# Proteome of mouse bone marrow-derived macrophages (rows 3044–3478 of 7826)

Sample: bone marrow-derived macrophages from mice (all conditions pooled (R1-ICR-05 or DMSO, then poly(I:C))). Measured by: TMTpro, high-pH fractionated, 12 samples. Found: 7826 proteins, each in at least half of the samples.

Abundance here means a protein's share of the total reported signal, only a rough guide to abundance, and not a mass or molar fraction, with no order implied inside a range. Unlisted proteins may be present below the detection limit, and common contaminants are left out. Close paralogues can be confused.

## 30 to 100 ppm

| symbol | protein |
| --- | --- |
| Aars2 | Alanine--tRNA ligase, mitochondrial |
| Aatf | Protein AATF |
| Abcb8 | Mitochondrial potassium channel ATP-binding subunit |
| Abcc3 | ATP-binding cassette sub-family C member 3 |
| Abhd16a | Phosphatidylserine lipase ABHD16A |
| Acad11 | Acyl-CoA dehydrogenase family member 11 |
| Acbd5 | Acyl-CoA-binding domain-containing protein 5 |
| Acot11 | Acyl-coenzyme A thioesterase 11 |
| Acp6 | Lysophosphatidic acid phosphatase type 6 |
| Acss1 | Acetyl-coenzyme A synthetase 2-like, mitochondrial |
| Actbl2 | Beta-actin-like protein 2 |
| Actr1a | Alpha-centractin |
| Acy1 | Aminoacylase-1 |
| Afg3l1 | Mitochondrial inner membrane m-AAA protease component AFG3L1 |
| Agfg2 | Arf-GAP domain and FG repeat-containing protein 2 |
| Agpat5 | 1-acyl-sn-glycerol-3-phosphate acyltransferase epsilon |
| Ahcyl2 | Putative adenosylhomocysteinase 3 |
| Akap10 | A-kinase anchor protein 10, mitochondrial |
| Akap8l | A-kinase anchor protein 8-like |
| Anapc5 | Anaphase-promoting complex subunit 5 |
| Anapc7 | Anaphase-promoting complex subunit 7 |
| Ankrd13a | Ankyrin repeat domain-containing protein 13A |
| Ankzf1 | tRNA endonuclease ANKZF1 |
| Antxr2 | Anthrax toxin receptor 2 |
| Apool | MICOS complex subunit Mic27 |
| App | Amyloid-beta precursor protein |
| Arhgap31 | Rho GTPase-activating protein 31 |
| Arid2 | AT-rich interactive domain-containing protein 2 |
| Arid4b | AT-rich interactive domain-containing protein 4B |
| Arih2 | E3 ubiquitin-protein ligase ARIH2 |
| Armc10 | Armadillo repeat-containing protein 10 |
| Armt1 | Damage-control phosphatase ARMT1 |
| Arsa | Arylsulfatase A |
| Atp11a | Phospholipid-transporting ATPase IH |
| Atp11c | Phospholipid-transporting ATPase 11C |
| Atp2c1 | Calcium-transporting ATPase type 2C member 1 |
| Atp5mj | ATP synthase F(0) complex subunit j, mitochondrial |
| Atrn | Attractin |
| Bach1 | Transcription regulator protein BACH1 |
| Bag1 | BAG family molecular chaperone regulator 1 |
| Bag5 | BAG family molecular chaperone regulator 5 |
| Banf1 | Barrier-to-autointegration factor |
| Bcas3 | BCAS3 microtubule associated cell migration factor |
| Bcl2l13 | Bcl-2-like protein 13 |
| Bloc1s1 | Biogenesis of lysosome-related organelles complex 1 subunit 1 |
| Brd8 | Bromodomain-containing protein 8 |
| Brpf1 | Peregrin |
| Bsdc1 | BSD domain-containing protein 1 |
| C3ar1 | C3a anaphylatoxin chemotactic receptor |
| Camk1d | Calcium/calmodulin-dependent protein kinase type 1D |
| Camk2g | Calcium/calmodulin-dependent protein kinase type II subunit gamma |
| Carhsp1 | Calcium-regulated heat stable protein 1 |
| Ccdc43 | Coiled-coil domain-containing protein 43 |
| Ccs | Copper chaperone for superoxide dismutase |
| Cd74 | H-2 class II histocompatibility antigen gamma chain |
| Cd9 | CD9 antigen |
| Cdc27 | Cell division cycle protein 27 homolog |
| Cdca8 | Borealin |
| Cdk14 | Cyclin-dependent kinase 14 |
| Cebpz | CCAAT/enhancer-binding protein zeta |
| Cers5 | Ceramide synthase 5 |
| Cgas | Cyclic GMP-AMP synthase |
| Cggbp1 | CGG triplet repeat-binding protein 1 |
| Chaf1b | Chromatin assembly factor 1 subunit B |
| Chd2 | Chromodomain-helicase-DNA-binding protein 2 |
| Chid1 | Chitinase domain-containing protein 1 |
| Ciao1 | Probable cytosolic iron-sulfur protein assembly protein CIAO1 |
| Cisd2 | CDGSH iron-sulfur domain-containing protein 2 |
| Clec10a | C-type lectin domain family 10 member A |
| Cmc1 | COX assembly mitochondrial protein homolog |
| Cnot10 | CCR4-NOT transcription complex subunit 10 |
| Commd10 | COMM domain-containing protein 10 |
| Commd3 | COMM domain-containing protein 3 |
| Cox7a2 | Cytochrome c oxidase subunit 7A2, mitochondrial |
| Cpsf7 | Cleavage and polyadenylation specificity factor subunit 7 |
| Csnk1a1 | Casein kinase I isoform alpha |
| Ctbp1 | C-terminal-binding protein 1 |
| Ctbs | Di-N-acetylchitobiase |
| Ctsg | Cathepsin G |
| Cul4a | Cullin-4A |
| Cyp1b1 | Cytochrome P450 1B1 |
| Cyp4v2 | Cytochrome P450 4V2 |
| D8Ertd738e | Leydig cell tumor 10 kDa protein homolog |
| Dars2 | Aspartate--tRNA ligase, mitochondrial |
| Daxx | Death domain-associated protein 6 |
| Dbr1 | Lariat debranching enzyme |
| Dcaf8 | DDB1- and CUL4-associated factor 8 |
| Dcakd | Dephospho-CoA kinase domain-containing protein |
| Dctn6 | Dynactin subunit 6 |
| Ddah2 | Putative hydrolase DDAH2 |
| Ddrgk1 | DDRGK domain-containing protein 1 |
| Ddx10 | Probable ATP-dependent RNA helicase DDX10 |
| Ddx20 | Probable ATP-dependent RNA helicase DDX20 |
| Ddx52 | Probable ATP-dependent RNA helicase DDX52 |
| Ddx54 | ATP-dependent RNA helicase DDX54 |
| Dhcr7 | 7-dehydrocholesterol reductase |
| Dis3l | DIS3-like exonuclease 1 |
| Dnaaf10 | Dynein axonemal assembly factor 10 |
| Dnajb4 | DnaJ homolog subfamily B member 4 |
| Dpf2 | Zinc finger protein ubi-d4 |
| Drap1 | Dr1-associated corepressor |
| Dut | Deoxyuridine 5'-triphosphate nucleotidohydrolase |
| Dynll1 | Dynein light chain 1, cytoplasmic |
| Ehmt2 | Histone-lysine N-methyltransferase EHMT2 |
| Eif4enif1 | Eukaryotic translation initiation factor 4E transporter |
| Elp3 | Elongator complex protein 3 |
| Eno3 | Beta-enolase |
| Enoph1 | Enolase-phosphatase E1 |
| Enpp1 | Ectonucleotide pyrophosphatase/phosphodiesterase family member 1 |
| Ep400 | E1A-binding protein p400 |
| Ergic3 | Endoplasmic reticulum-Golgi intermediate compartment protein 3 |
| Ero1b | ERO1-like protein beta |
| Esf1 | ESF1 homolog |
| Exosc2 | Exosome complex component RRP4 |
| Fam136a | Protein FAM136A |
| Fam162a | Protein FAM162A |
| Fam76a | Protein FAM76A |
| Fam98a | Protein FAM98A |
| Fbxo22 | F-box only protein 22 |
| Fcho1 | F-BAR domain only protein 1 |
| Fdxr | NADPH:adrenodoxin oxidoreductase, mitochondrial |
| Fgd2 | FYVE, RhoGEF and PH domain-containing protein 2 |
| Fgd4 | FYVE, RhoGEF and PH domain-containing protein 4 |
| Fis1 | Mitochondrial fission 1 protein |
| Fmnl3 | Formin-like protein 3 |
| Fnta | Protein farnesyltransferase/geranylgeranyltransferase type-1 subunit alpha |
| Foxk1 | Forkhead box protein K1 |
| Fry | Protein furry homolog |
| Ftl1 | Ferritin light chain 1 |
| Fto | Alpha-ketoglutarate-dependent dioxygenase FTO |
| Fuca1 | Tissue alpha-L-fucosidase |
| Fxyd5 | FXYD domain-containing ion transport regulator 5 |
| Gabpa | GA-binding protein alpha chain |
| Galc | Galactocerebrosidase |
| Galm | Galactose mutarotase |
| Galnt1 | Polypeptide N-acetylgalactosaminyltransferase 1 |
| Gar1 | H/ACA ribonucleoprotein complex subunit 1 |
| Gbp3 | Guanylate-binding protein 3 |
| Gbp7 | Guanylate-binding protein 7 |
| Gclm | Glutamate--cysteine ligase regulatory subunit |
| Gdi1 | Rab GDP dissociation inhibitor alpha |
| Gdpd1 | Lysophospholipase D GDPD1 |
| Gfm2 | Ribosome-releasing factor 2, mitochondrial |
| Ggh | Gamma-glutamyl hydrolase |
| Gins1 | DNA replication complex GINS protein PSF1 |
| Gipc1 | PDZ domain-containing protein GIPC1 |
| Gm2a | Ganglioside GM2 activator |
| Gmfb | Glia maturation factor beta |
| Gmpr2 | GMP reductase 2 |
| Gnb2 | Guanine nucleotide-binding protein G(I)/G(S)/G(T) subunit beta-2 |
| Golph3 | Golgi phosphoprotein 3 |
| Golph3l | Golgi phosphoprotein 3-like |
| Gpalpp1 | GPALPP motifs-containing protein 1 |
| Gphn | Gephyrin |
| Grhpr | Glyoxylate reductase/hydroxypyruvate reductase |
| Gtf2e1 | General transcription factor IIE subunit 1 |
| Gtf3c4 | General transcription factor 3C polypeptide 4 |
| Guk1 | Guanylate kinase |
| H1-4 | Histone H1.4 |
| H2-K1 | H-2 class I histocompatibility antigen, K-B alpha chain |
| H2bc18 | Histone H2B type 2-B |
| Hacd3 | Very-long-chain (3R)-3-hydroxyacyl-CoA dehydratase 3 |
| Hccs | Holocytochrome c-type synthase |
| Hdac2 | Histone deacetylase 2 |
| Hdac4 | Histone deacetylase 4 |
| Hdhd2 | Haloacid dehalogenase-like hydrolase domain-containing protein 2 |
| Herc2 | E3 ubiquitin-protein ligase HERC2 |
| Herc6 | E3 ISG15--protein ligase Herc6 |
| Hibadh | 3-hydroxyisobutyrate dehydrogenase, mitochondrial |
| Hmbs | Porphobilinogen deaminase |
| Hmgb3 | High mobility group protein B3 |
| Hnmt | Histamine N-methyltransferase |
| Ints6 | Integrator complex subunit 6 |
| Irf9 | Interferon regulatory factor 9 |
| Itgb3 | Integrin beta-3 |
| Itpa | Inosine triphosphate pyrophosphatase |
| Ivns1abp | Influenza virus NS1A-binding protein homolog |
| Kdm2a | Lysine-specific demethylase 2A |
| Keap1 | Kelch-like ECH-associated protein 1 |
| Kiaa0513 | Uncharacterized protein KIAA0513 |
| Kif14 | Kinesin-like protein KIF14 |
| Kif1c | Kinesin-like protein KIF1C |
| Kif22 | Kinesin-like protein KIF22 |
| Kif2c | Kinesin-like protein KIF2C |
| Klhl9 | Kelch-like protein 9 |
| Kmt2b | Histone-lysine N-methyltransferase 2B |
| Kmt2d | Histone-lysine N-methyltransferase 2D |
| Kpna3 | Importin subunit alpha-4 |
| Krr1 | KRR1 small subunit processome component homolog |
| Lars2 | Probable leucine--tRNA ligase, mitochondrial |
| Ldlrap1 | Low density lipoprotein receptor adapter protein 1 |
| Lemd2 | LEM domain-containing protein 2 |
| Lipe | Hormone-sensitive lipase |
| Lmbrd1 | Lysosomal cobalamin transport escort protein LMBD1 |
| Lonp2 | Lon protease homolog 2, peroxisomal |
| Lrrc25 | Leucine-rich repeat-containing protein 25 |
| Lrrc8c | Volume-regulated anion channel subunit LRRC8C |
| Lsm6 | U6 snRNA-associated Sm-like protein LSm6 |
| Lsm8 | U6 snRNA-associated Sm-like protein LSm8 |
| Luzp1 | Leucine zipper protein 1 |
| Lxn | Latexin |
| Maea | E3 ubiquitin-protein transferase MAEA |
| Malt1 | Mucosa-associated lymphoid tissue lymphoma translocation protein 1 homolog |
| Map3k2 | Mitogen-activated protein kinase kinase kinase 2 |
| Map3k20 | Mitogen-activated protein kinase kinase kinase 20 |
| Map3k5 | Mitogen-activated protein kinase kinase kinase 5 |
| Mbd2 | Methyl-CpG-binding domain protein 2 |
| Mbp | Myelin basic protein |
| Mcts1 | Malignant T-cell-amplified sequence 1 |
| Me1 | NADP-dependent malic enzyme |
| Med16 | Mediator of RNA polymerase II transcription subunit 16 |
| Med23 | Mediator of RNA polymerase II transcription subunit 23 |
| Memo1 | Protein MEMO1 |
| Mfsd1 | Lysosomal dipeptide transporter MFSD1 |
| Mfsd10 | Major facilitator superfamily domain-containing protein 10 |
| Mgat1 | Alpha-1,3-mannosyl-glycoprotein 2-beta-N-acetylglucosaminyltransferase |
| Mif | Macrophage migration inhibitory factor |
| Mindy3 | Ubiquitin carboxyl-terminal hydrolase MINDY-3 |
| Mix23 | Protein MIX23 |
| Mocs1 | Molybdenum cofactor biosynthesis protein 1 |
| Mocs3 | Adenylyltransferase and sulfurtransferase MOCS3 |
| Morc2a | ATPase MORC2A |
| Mphosph6 | M-phase phosphoprotein 6 |
| Mpi | Mannose-6-phosphate isomerase |
| Mrpl24 | Large ribosomal subunit protein uL24m |
| Mrpl3 | Large ribosomal subunit protein uL3m |
| Mrpl38 | Large ribosomal subunit protein mL38 |
| Mrpl45 | Large ribosomal subunit protein mL45 |
| Mrps23 | Small ribosomal subunit protein mS23 |
| Mrps30 | Large ribosomal subunit protein mL65 |
| Mrps34 | Small ribosomal subunit protein mS34 |
| Mrps7 | Small ribosomal subunit protein uS7m |
| Mrto4 | mRNA turnover protein 4 homolog |
| Mtch2 | Mitochondrial carrier homolog 2 |
| Mthfs | 5-formyltetrahydrofolate cyclo-ligase |
| Mtpap | Poly(A) RNA polymerase, mitochondrial |
| Mtx1 | Metaxin-1 |
| Mtx2 | Metaxin-2 |
| Mylk | Myosin light chain kinase, smooth muscle |
| Naa16 | N-alpha-acetyltransferase 16, NatA auxiliary subunit |
| Nagpa | N-acetylglucosamine-1-phosphodiester alpha-N-acetylglucosaminidase |
| Nbn | Nibrin |
| Ncapd3 | Condensin-2 complex subunit D3 |
| Ncbp2 | Nuclear cap-binding protein subunit 2 |
| Ncoa7 | Nuclear receptor coactivator 7 |
| Ndufa6 | NADH dehydrogenase [ubiquinone] 1 alpha subcomplex subunit 6 |
| Ndufb5 | NADH dehydrogenase [ubiquinone] 1 beta subcomplex subunit 5, mitochondrial |
| Nek7 | Serine/threonine-protein kinase Nek7 |
| Nfkb2 | Nuclear factor NF-kappa-B p100 subunit |
| Nfrkb | Nuclear factor related to kappa-B-binding protein |
| Nfx1 | Transcriptional repressor NF-X1 |
| Ngp | Neutrophilic granule protein |
| Nle1 | Notchless protein homolog 1 |
| Nmt2 | Glycylpeptide N-tetradecanoyltransferase 2 |
| Noc2l | Nucleolar complex protein 2 homolog |
| Nol10 | Nucleolar protein 10 |
| Nol6 | Nucleolar protein 6 |
| Nol9 | Polynucleotide 5'-hydroxyl-kinase NOL9 |
| Nop16 | Nucleolar protein 16 |
| Nostrin | Nostrin |
| Nrbp1 | Nuclear receptor-binding protein |
| Nudcd3 | NudC domain-containing protein 3 |
| Nup58 | Nucleoporin p58/p45 |
| Ocrl | Inositol polyphosphate 5-phosphatase OCRL |
| Optn | Optineurin |
| Osgep | tRNA N6-adenosine threonylcarbamoyltransferase |
| P3h1 | Prolyl 3-hydroxylase 1 |
| Pals2 | Protein PALS2 |
| Papola | Poly(A) polymerase alpha |
| Parg | Poly(ADP-ribose) glycohydrolase |
| Parn | Poly(A)-specific ribonuclease PARN |
| Pclaf | PCNA-associated factor |
| Pdcd6 | Programmed cell death protein 6 |
| Pdk1 | [Pyruvate dehydrogenase (acetyl-transferring)] kinase isozyme 1, mitochondrial |
| Pdlim2 | PDZ and LIM domain protein 2 |
| Pdlim4 | PDZ and LIM domain protein 4 |
| Pdp1 | [Pyruvate dehydrogenase [acetyl-transferring]]-phosphatase 1, mitochondrial |
| Pdpr | Pyruvate dehydrogenase phosphatase regulatory subunit, mitochondrial |
| Pfkfb4 | 6-phosphofructo-2-kinase/fructose-2,6-bisphosphatase 4 |
| Pgam5 | Serine/threonine-protein phosphatase PGAM5, mitochondrial |
| Pgap1 | GPI inositol-deacylase |
| Pgrmc1 | Membrane-associated progesterone receptor component 1 |
| Phkb | Phosphorylase b kinase regulatory subunit beta |
| Pik3r5 | Phosphoinositide 3-kinase regulatory subunit 5 |
| Pik3r6 | Phosphoinositide 3-kinase regulatory subunit 6 |
| Pin4 | Peptidyl-prolyl cis-trans isomerase NIMA-interacting 4 |
| Pip4k2b | Phosphatidylinositol 5-phosphate 4-kinase type-2 beta |
| Pip5k1a | Phosphatidylinositol 4-phosphate 5-kinase type-1 alpha |
| Pla2g7 | Platelet-activating factor acetylhydrolase |
| Plekhm2 | Pleckstrin homology domain-containing family M member 2 |
| Plscr1 | Phospholipid scramblase 1 |
| Pltp | Phospholipid transfer protein |
| Pmvk | Phosphomevalonate kinase |
| Polr2c | DNA-directed RNA polymerase II subunit RPB3 |
| Ppfibp2 | Liprin-beta-2 |
| Ppif | Peptidyl-prolyl cis-trans isomerase F, mitochondrial |
| Ppih | Peptidyl-prolyl cis-trans isomerase H |
| Ppp1ca | Serine/threonine-protein phosphatase PP1-alpha catalytic subunit |
| Ppp1cb | Serine/threonine-protein phosphatase PP1-beta catalytic subunit |
| Ppp1cc | Serine/threonine-protein phosphatase PP1-gamma catalytic subunit |
| Ppp1r2 | Protein phosphatase inhibitor 2 |
| Ppp1r8 | Nuclear inhibitor of protein phosphatase 1 |
| Ppp2r1b | Serine/threonine-protein phosphatase 2A 65 kDa regulatory subunit A beta isoform |
| Ppp2r5e | Serine/threonine-protein phosphatase 2A 56 kDa regulatory subunit epsilon isoform |
| Ppp6r1 | Serine/threonine-protein phosphatase 6 regulatory subunit 1 |
| Prkag1 | 5'-AMP-activated protein kinase subunit gamma-1 |
| Prune1 | Exopolyphosphatase PRUNE1 |
| Pter | N-acetyltaurine hydrolase |
| Ptgr3 | Prostaglandin reductase-3 |
| Ptgs1 | Prostaglandin G/H synthase 1 |
| Ptrh2 | Peptidyl-tRNA hydrolase 2, mitochondrial |
| Pum3 | Pumilio homolog 3 |
| Purb | Transcriptional regulator protein Pur-beta |
| Pus1 | Pseudouridylate synthase 1 homolog |
| Pus7 | Pseudouridylate synthase 7 homolog |
| Q3TQI7 | Splicing factor C9orf78 homolog |
| Q6PIU9 | Uncharacterized protein FLJ45252 homolog |
| Rab12 | Ras-related protein Rab-12 |
| Rab34 | Ras-related protein Rab-34 |
| Rab3d | Ras-related protein Rab-3D |
| Rab4b | Ras-related protein Rab-4B |
| Rab5b | Ras-related protein Rab-5B |
| Ralgapa2 | Ral GTPase-activating protein subunit alpha-2 |
| Ranbp10 | Ran-binding protein 10 |
| Rb1 | Retinoblastoma-associated protein |
| Rbbp7 | Histone-binding protein RBBP7 |
| Rbm42 | RNA-binding protein 42 |
| Rbsn | Rabenosyn-5 |
| Rfc5 | Replication factor C subunit 5 |
| Ric8a | Chaperone Ric-8A |
| Riox1 | Ribosomal oxygenase 1 |
| Rmc1 | Regulator of MON1-CCZ1 complex |
| Rmdn1 | Regulator of microtubule dynamics protein 1 |
| Rnaseh2b | Ribonuclease H2 subunit B |
| RO60 | RNA-binding protein Ro60 |
| Rpe | Ribulose-phosphate 3-epimerase |
| Rpp30 | Ribonuclease P protein subunit p30 |
| Rrp1 | Ribosomal RNA processing protein 1 homolog A |
| Rrs1 | Ribosome biogenesis regulatory protein homolog |
| Saal1 | Protein SAAL1 |
| Sar1b | Small COPII coat GTPase SAR1B |
| Sars2 | Serine--tRNA ligase, mitochondrial |
| Sass6 | Spindle assembly abnormal protein 6 homolog |
| Scaf1 | Splicing factor, arginine/serine-rich 19 |
| Scamp2 | Secretory carrier-associated membrane protein 2 |
| Sdf2l1 | Stromal cell-derived factor 2-like protein 1 |
| Sdf4 | 45 kDa calcium-binding protein |
| Sec11c | Signal peptidase complex catalytic subunit SEC11C |
| Selenof | Selenoprotein F |
| Sephs1 | Selenide, water dikinase 1 |
| Septin11 | Septin-11 |
| Sfswap | Splicing factor, suppressor of white-apricot homolog |
| Sh3bgrl2 | SH3 domain-binding glutamic acid-rich-like protein 2 |
| Sh3bp5 | SH3 domain-binding protein 5 |
| Sh3pxd2a | SH3 and PX domain-containing protein 2A |
| Shc1 | SHC-transforming protein 1 |
| Sil1 | Nucleotide exchange factor SIL1 |
| Sipa1l2 | Signal-induced proliferation-associated 1-like protein 2 |
| Slc15a4 | Solute carrier family 15 member 4 |
| Slc2a1 | Solute carrier family 2, facilitated glucose transporter member 1 |
| Slc39a7 | Zinc transporter SLC39A7 |
| Slc4a7 | Sodium bicarbonate cotransporter 3 |
| Slirp | SRA stem-loop-interacting RNA-binding protein, mitochondrial |
| Smap2 | Stromal membrane-associated protein 2 |
| Smn1 | Survival motor neuron protein |
| Snrpc | U1 small nuclear ribonucleoprotein C |
| Snrpd3 | Small nuclear ribonucleoprotein Sm D3 |
| Snrpf | Small nuclear ribonucleoprotein F |
| Sntb2 | Beta-2-syntrophin |
| Sorl1 | Sortilin-related receptor |
| Spc25 | Kinetochore protein Spc25 |
| Srek1 | Splicing regulatory glutamine/lysine-rich protein 1 |
| Stam | Signal transducing adapter molecule 1 |
| Stambp | STAM-binding protein |
| Stap1 | Signal-transducing adaptor protein 1 |
| Stk26 | Serine/threonine-protein kinase 26 |
| Stn1 | CST complex subunit STN1 |
| Stx18 | Syntaxin-18 |
| Stx8 | Syntaxin-8 |
| Suz12 | Polycomb protein Suz12 |
| Synj2 | Synaptojanin-2 |
| Taco1 | Translational activator of cytochrome c oxidase 1 |
| Taok2 | Serine/threonine-protein kinase TAO2 |
| Tbc1d10b | TBC1 domain family member 10B |
| Tbrg4 | FAST kinase domain-containing protein 4 |
| Tdrd3 | Tudor domain-containing protein 3 |
| Tgfbrap1 | Transforming growth factor-beta receptor-associated protein 1 |
| Thyn1 | Thymocyte nuclear protein 1 |
| Timm10 | Mitochondrial import inner membrane translocase subunit Tim10 |
| Tiprl | TIP41-like protein |
| Tlr8 | Toll-like receptor 8 |
| Tmco1 | Calcium load-activated calcium channel |
| Tmed3 | Transmembrane emp24 domain-containing protein 3 |
| Tmem135 | Transmembrane protein 135 |
| Tmem165 | Putative divalent cation/proton antiporter TMEM165 |
| Tmem209 | Transmembrane protein 209 |
| Tnip1 | TNFAIP3-interacting protein 1 |
| Tnpo2 | Transportin-2 |
| Tnrc6b | Trinucleotide repeat-containing gene 6B protein |
| Tollip | Toll-interacting protein |
| Tor1a | Torsin-1A |
| Tpm2 | Tropomyosin beta chain |
| Tradd | Tumor necrosis factor receptor type 1-associated DEATH domain protein |
| Trim26 | Tripartite motif-containing protein 26 |
| Ttc33 | Tetratricopeptide repeat protein 33 |
| Tuba1c | Tubulin alpha-1C chain |
| Tubb4b | Tubulin beta-4B chain |
| Txn2 | Thioredoxin, mitochondrial |
| Txndc17 | Thioredoxin domain-containing protein 17 |
| Tyms | Thymidylate synthase |
| Uba5 | Ubiquitin-like modifier-activating enzyme 5 |
| Ube2i | SUMO-conjugating enzyme UBC9 |
| Ube2v2 | Ubiquitin-conjugating enzyme E2 variant 2 |
| Ube2z | Ubiquitin-conjugating enzyme E2 Z |
| Ubr1 | E3 ubiquitin-protein ligase UBR1 |
| Uimc1 | BRCA1-A complex subunit RAP80 |
| Unc93b1 | Protein unc-93 homolog B1 |
| Urod | Uroporphyrinogen decarboxylase |
| Usp48 | Ubiquitin carboxyl-terminal hydrolase 48 |
| Utp25 | U3 small nucleolar RNA-associated protein 25 homolog |
| Vps28 | Vacuolar protein sorting-associated protein 28 homolog |
| Wdfy2 | WD repeat and FYVE domain-containing protein 2 |
| Wdr18 | WD repeat-containing protein 18 |
| Wdr3 | WD repeat-containing protein 3 |
| Wwp1 | NEDD4-like E3 ubiquitin-protein ligase WWP1 |
| Xpo4 | Exportin-4 |
| Xpo6 | Exportin-6 |
| Ythdf3 | YTH domain-containing family protein 3 |
| Zbtb7a | Zinc finger and BTB domain-containing protein 7A |
| Zmym4 | Zinc finger MYM-type protein 4 |
| Znf326 | DBIRD complex subunit ZNF326 |
| Znf512 | Zinc finger protein 512 |
| Znf830 | Zinc finger protein 830 |
| Zswim8 | Zinc finger SWIM domain-containing protein 8 |
| Zwilch | Protein zwilch homolog |